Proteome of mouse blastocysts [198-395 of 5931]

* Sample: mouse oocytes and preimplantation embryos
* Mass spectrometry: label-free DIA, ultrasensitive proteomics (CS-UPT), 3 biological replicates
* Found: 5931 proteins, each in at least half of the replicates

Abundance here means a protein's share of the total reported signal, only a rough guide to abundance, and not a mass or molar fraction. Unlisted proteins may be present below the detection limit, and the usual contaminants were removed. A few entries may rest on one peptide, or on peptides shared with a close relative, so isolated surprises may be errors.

* Tubb5 (Tubulin beta-5 chain)  0.092%
* Copa (Coatomer subunit alpha)  0.092%
* Aldh7a1 (Alpha-aminoadipic semialdehyde dehydrogenase)  0.092%
* Phgdh (D-3-phosphoglycerate dehydrogenase)  0.091%
* Ddx39b (Spliceosome RNA helicase Ddx39b)  0.091%
* Mvp (Major vault protein)  0.091%
* Pcna (Proliferating cell nuclear antigen)  0.09%
* Eno1 (Alpha-enolase)  0.089%
* Nudc (Nuclear migration protein nudC)  0.088%
* Ddx21 (Nucleolar RNA helicase 2)  0.087%
* Tpd52 (Tumor protein D52)  0.087%
* Lcp1 (Plastin-2)  0.086%
* Tubb6 (Tubulin beta-6 chain)  0.086%
* Hspa4 (Heat shock 70 kDa protein 4)  0.085%
* Dhx9 (ATP-dependent RNA helicase A)  0.085%
* Rpl10l (Large ribosomal subunit protein uL16-like)  0.084%
* Bhmt (Betaine--homocysteine S-methyltransferase 1)  0.084%
* Cct2 (T-complex protein 1 subunit beta)  0.083%
* Ahcy (Adenosylhomocysteinase)  0.082%
* Fahd2a (Oxaloacetate tautomerase Fahd2a, mitochondrial)  0.082%
* Rps2 (Small ribosomal subunit protein uS5)  0.082%
* Prdx3 (Thioredoxin-dependent peroxide reductase, mitochondrial)  0.082%
* Rps20 (Small ribosomal subunit protein uS10)  0.081%
* Srsf7 (Serine/arginine-rich splicing factor 7)  0.081%
* Hmga2 (High mobility group protein HMGI-C)  0.081%
* Ddx3x (ATP-dependent RNA helicase DDX3X)  0.081%
* Rsl1d1 (Ribosomal L1 domain-containing protein 1)  0.08%
* Hnrnpl (Heterogeneous nuclear ribonucleoprotein L)  0.08%
* Hprt1 (Hypoxanthine-guanine phosphoribosyltransferase)  0.08%
* Tln1 (Talin-1)  0.078%
* Psmb6 (Proteasome subunit beta type-6)  0.078%
* Nsf (Vesicle-fusing ATPase)  0.078%
* Sumo2 (Small ubiquitin-related modifier 2)  0.077%
* Hnrnph1 (Heterogeneous nuclear ribonucleoprotein H)  0.077%
* Rps10 (Small ribosomal subunit protein eS10)  0.077%
* Hmgb2 (High mobility group protein B2)  0.077%
* Arg2 (Arginase-2, mitochondrial)  0.076%
* Krt8 (Keratin, type II cytoskeletal 8)  0.076%
* Pdha1 (Pyruvate dehydrogenase E1 component subunit alpha, somatic form, mitochondrial)  0.076%
* Nasp (Nuclear autoantigenic sperm protein)  0.076%
* Hadhb (Trifunctional enzyme subunit beta, mitochondrial)  0.076%
* Rufy1 (RUN and FYVE domain-containing protein 1)  0.076%
* Set (Protein SET)  0.075%
* Hnrnpa3 (Heterogeneous nuclear ribonucleoprotein A3)  0.075%
* Wdr1 (WD repeat-containing protein 1)  0.075%
* Prrc2c (Protein PRRC2C)  0.075%
* Atp5f1c (ATP synthase F(1) complex subunit gamma, mitochondrial)  0.075%
* Lonp1 (Lon protease homolog, mitochondrial)  0.075%
* Nme1 (Nucleoside diphosphate kinase A)  0.074%
* Rbmxl1 (RNA binding motif protein, X-linked-like-1)  0.074%
* Lmnb1 (Lamin-B1)  0.074%
* Afg3l2 (Mitochondrial inner membrane m-AAA protease component AFG3L2)  0.073%
* Eef1b (Elongation factor 1-beta)  0.073%
* Cct6a (T-complex protein 1 subunit zeta)  0.073%
* Hnrnpab (Heterogeneous nuclear ribonucleoprotein A/B)  0.073%
* Flnb (Filamin-B)  0.072%
* Fxr1 (RNA-binding protein FXR1)  0.072%
* Smc1a (Structural maintenance of chromosomes protein 1A)  0.071%
* Map4 (Microtubule-associated protein 4)  0.071%
* Dnaja1 (DnaJ homolog subfamily A member 1)  0.071%
* Lrpap1 (Alpha-2-macroglobulin receptor-associated protein)  0.07%
* Ptbp1 (Polypyrimidine tract-binding protein 1)  0.07%
* Tmem14c (Transmembrane protein 14C)  0.07%
* Hnrnpf (Heterogeneous nuclear ribonucleoprotein F)  0.07%
* Plaa (Phospholipase A-2-activating protein)  0.069%
* Pdhb (Pyruvate dehydrogenase E1 component subunit beta, mitochondrial)  0.069%
* Gda (Guanine deaminase)  0.069%
* Ipo7 (Importin-7)  0.069%
* Ddx17 (Probable ATP-dependent RNA helicase DDX17)  0.068%
* Ddost (Dolichyl-diphosphooligosaccharide--protein glycosyltransferase 48 kDa subunit)  0.068%
* Eif3c (Eukaryotic translation initiation factor 3 subunit C)  0.068%
* Ppp1r8 (Nuclear inhibitor of protein phosphatase 1)  0.068%
* Rpl30 (Large ribosomal subunit protein eL30)  0.067%
* Tardbp (TAR DNA-binding protein 43)  0.067%
* Arhgdia (Rho GDP-dissociation inhibitor 1)  0.067%
* Fbl (rRNA 2'-O-methyltransferase fibrillarin)  0.067%
* Clint1 (Clathrin interactor 1)  0.067%
* Gsta4 (Glutathione S-transferase A4)  0.066%
* Rpl28 (Large ribosomal subunit protein eL28)  0.066%
* Cndp2 (Cytosolic non-specific dipeptidase)  0.066%
* Eif2s2 (Eukaryotic translation initiation factor 2 subunit 2)  0.065%
* Eif2s3y (Eukaryotic translation initiation factor 2 subunit 3, Y-linked)  0.065%
* Serbp1 (SERPINE1 mRNA-binding protein 1)  0.065%
* Psmd5 (26S proteasome non-ATPase regulatory subunit 5)  0.065%
* Thop1 (Thimet oligopeptidase)  0.064%
* Rpl26 (Large ribosomal subunit protein uL24)  0.064%
* Racgap1 (Rac GTPase-activating protein 1)  0.064%
* Psma7 (Proteasome subunit alpha type-7)  0.064%
* Hnrnpd (Heterogeneous nuclear ribonucleoprotein D0)  0.064%
* Pgd (6-phosphogluconate dehydrogenase, decarboxylating)  0.064%
* Rhot1 (Mitochondrial Rho GTPase 1)  0.063%
* Myl6 (Myosin light polypeptide 6)  0.063%
* Kpna2 (Importin subunit alpha-1)  0.062%
* Srm (Spermidine synthase)  0.062%
* Ywhae (14-3-3 protein epsilon)  0.062%
* Rbbp4 (Histone-binding protein RBBP4)  0.062%
* Aco2 (Aconitate hydratase, mitochondrial)  0.062%
* Ppp2r1a (Serine/threonine-protein phosphatase 2A 65 kDa regulatory subunit A alpha isoform)  0.062%
* Rpl5 (Large ribosomal subunit protein uL18)  0.061%
* Etfb (Electron transfer flavoprotein subunit beta)  0.061%
* Vdac2 (Non-selective voltage-gated ion channel VDAC2)  0.061%
* Ubxn1 (UBX domain-containing protein 1)  0.061%
* Mdh1 (Malate dehydrogenase, cytoplasmic)  0.061%
* Adrm1 (Proteasomal ubiquitin receptor ADRM1)  0.061%
* Psmd11 (26S proteasome non-ATPase regulatory subunit 11)  0.06%
* Tfam (Transcription factor A, mitochondrial)  0.06%
* Pcbp2 (Poly(rC)-binding protein 2)  0.06%
* Lrrc59 (Leucine-rich repeat-containing protein 59)  0.06%
* Psmc1 (26S proteasome regulatory subunit 4)  0.059%
* Ruvbl2 (RuvB-like 2)  0.059%
* Vdac3 (Non-selective voltage-gated ion channel VDAC3)  0.059%
* Rps27l (Small ribosomal subunit protein eS27-like)  0.059%
* Rab6a (Ras-related protein Rab-6A)  0.059%
* Rpl39 (Large ribosomal subunit protein eL39)  0.059%
* Sarnp (SAP domain-containing ribonucleoprotein)  0.058%
* Paics (Bifunctional phosphoribosylaminoimidazole carboxylase/phosphoribosylaminoimidazole succinocarboxamide synthetase)  0.058%
* Myef2 (Myelin expression factor 2)  0.058%
* Rps15a (Small ribosomal subunit protein uS8)  0.058%
* Ggct (Gamma-glutamylcyclotransferase)  0.057%
* Eif2s1 (Eukaryotic translation initiation factor 2 subunit 1)  0.057%
* Rplp2 (Large ribosomal subunit protein P2)  0.057%
* Gstm5 (Glutathione S-transferase Mu 5)  0.057%
* Hyou1 (Hypoxia up-regulated protein 1)  0.057%
* Eprs1 (Bifunctional glutamate/proline--tRNA ligase)  0.057%
* Dnm1l (Dynamin-1-like protein)  0.057%
* Psmc2 (26S proteasome regulatory subunit 7)  0.057%
* Gyg1 (Glycogenin-1)  0.057%
* Uqcrc2 (Cytochrome b-c1 complex subunit 2, mitochondrial)  0.056%
* Nipsnap2 (Protein NipSnap homolog 2)  0.056%
* Chchd3 (MICOS complex subunit Mic19)  0.056%
* Pgs1 (CDP-diacylglycerol--glycerol-3-phosphate 3-phosphatidyltransferase, mitochondrial)  0.056%
* Uqcrc1 (Cytochrome b-c1 complex subunit 1, mitochondrial)  0.056%
* Rpl9 (Large ribosomal subunit protein uL6)  0.056%
* Rps12 (Small ribosomal subunit protein eS12)  0.056%
* Actn1 (Alpha-actinin-1)  0.056%
* Ube2v1 (Ubiquitin-conjugating enzyme E2 variant 1)  0.056%
* Fh (Fumarate hydratase, mitochondrial)  0.056%
* Cul1 (Cullin-1)  0.055%
* Macroh2a1 (Core histone macro-H2A.1)  0.055%
* Psma6 (Proteasome subunit alpha type-6)  0.055%
* Rragd (Ras-related GTP-binding protein D)  0.055%
* Rpl35 (Large ribosomal subunit protein uL29)  0.055%
* Nolc1 (Nucleolar and coiled-body phosphoprotein 1)  0.055%
* Api5 (Apoptosis inhibitor 5)  0.055%
* Fkbp1a (Peptidyl-prolyl cis-trans isomerase FKBP1A)  0.054%
* Psat1 (Phosphoserine aminotransferase)  0.054%
* Eif4a3 (Eukaryotic initiation factor 4A-III)  0.054%
* Actb (Actin, cytoplasmic 1)  0.054%
* Hpdl (4-hydroxyphenylpyruvate dioxygenase-like protein)  0.054%
* Ctsd (Cathepsin D)  0.054%
* Metap2 (Methionine aminopeptidase 2)  0.054%
* Atp1a1 (Sodium/potassium-transporting ATPase subunit alpha-1)  0.054%
* Psma1 (Proteasome subunit alpha type-1)  0.054%
* Cox4i1 (Cytochrome c oxidase subunit 4 isoform 1, mitochondrial)  0.053%
* Rab7a (Ras-related protein Rab-7a)  0.053%
* Mcm6 (DNA replication licensing factor MCM6)  0.053%
* Syncrip (Heterogeneous nuclear ribonucleoprotein Q)  0.053%
* Ctnnd1 (Catenin delta-1)  0.053%
* Uqcrfs1 (Cytochrome b-c1 complex subunit Rieske, mitochondrial)  0.053%
* Galm (Galactose mutarotase)  0.052%
* Tubb4a (Tubulin beta-4A chain)  0.052%
* Ppa1 (Inorganic pyrophosphatase)  0.052%
* Acox3 (Peroxisomal acyl-coenzyme A oxidase 3)  0.052%
* Copb2 (Coatomer subunit beta')  0.052%
* Calm1/Calm2/Calm3 (Calmodulin-1)  0.052%
* Ddb1 (DNA damage-binding protein 1)  0.051%
* Eif2b5 (Translation initiation factor eIF2B subunit epsilon)  0.051%
* Nlrp4e (NACHT, LRR and PYD domains-containing protein 4E)  0.051%
* Ctnna1 (Catenin alpha-1)  0.051%
* Larp4 (La-related protein 4)  0.051%
* Mcm7 (DNA replication licensing factor MCM7)  0.051%
* Atp5if1 (ATPase inhibitor, mitochondrial)  0.05%
* Mocs3 (Adenylyltransferase and sulfurtransferase MOCS3)  0.05%
* H1-1 (Histone H1.1)  0.05%
* Trim43a (Tripartite motif-containing protein 43A)  0.05%
* Myl12b (Myosin regulatory light chain 12B)  0.049%
* Iars1 (Isoleucine--tRNA ligase, cytoplasmic)  0.049%
* Marcksl1 (MARCKS-related protein)  0.049%
* Otub1 (Ubiquitin thioesterase OTUB1)  0.049%
* Hsd17b4 (Peroxisomal multifunctional enzyme type 2)  0.049%
* Aldh4a1 (Delta-1-pyrroline-5-carboxylate dehydrogenase, mitochondrial)  0.049%
* Atp6v1b2 (V-type proton ATPase subunit B, brain isoform)  0.049%
* Marchf5 (E3 ubiquitin-protein ligase MARCHF5)  0.049%
* Rab11b (Ras-related protein Rab-11B)  0.049%
* Caprin1 (Caprin-1)  0.049%
* Rps26 (Small ribosomal subunit protein eS26)  0.049%
* Txnl1 (Thioredoxin-like protein 1)  0.048%
* Rbm14 (RNA-binding protein 14)  0.048%
* Qars1 (Glutamine--tRNA ligase)  0.048%
* Eif4g1 (Eukaryotic translation initiation factor 4 gamma 1)  0.048%
* Tufm (Elongation factor Tu, mitochondrial)  0.048%
* Ranbp1 (Ran-specific GTPase-activating protein)  0.047%
* Coro1c (Coronin-1C)  0.047%
* Farsb (Phenylalanine--tRNA ligase beta subunit)  0.047%
* Gmds (GDP-mannose 4,6 dehydratase)  0.047%
* Capzb (F-actin-capping protein subunit beta)  0.047%
* Cul5 (Cullin-5)  0.047%
* Rab14 (Ras-related protein Rab-14)  0.047%